# GckIII non-specific serine/threonine protein kinase in Drosophila melanogaster

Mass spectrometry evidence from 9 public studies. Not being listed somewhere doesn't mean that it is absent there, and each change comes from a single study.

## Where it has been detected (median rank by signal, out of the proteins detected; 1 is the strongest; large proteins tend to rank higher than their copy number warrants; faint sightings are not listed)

  testis — no. 1700 of 5700 (1 study)
  prepupa — no. 2200 of 6900 (1 study)
  head — no. 2300 of 5300 (3 studies, 1900 to 2700)
  S2R+ cells — no. 2100 of 4200 (1 study)
  larva — no. 2400 of 5100 (2 studies, 2100 to 2600)

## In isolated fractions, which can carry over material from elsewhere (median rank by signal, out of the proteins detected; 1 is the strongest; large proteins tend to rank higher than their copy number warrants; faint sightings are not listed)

  L2-4 cells, final pellet — no. 660 of 3300 (1 study)

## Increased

  P. entomophila infection (6 h) vs uninfected — dissected guts of adult male Drosophila melanogaster — 1.5x (n=5)
  P. entomophila infection (16 h) vs uninfected — dissected guts of adult male Drosophila melanogaster — 1.7x (n=5)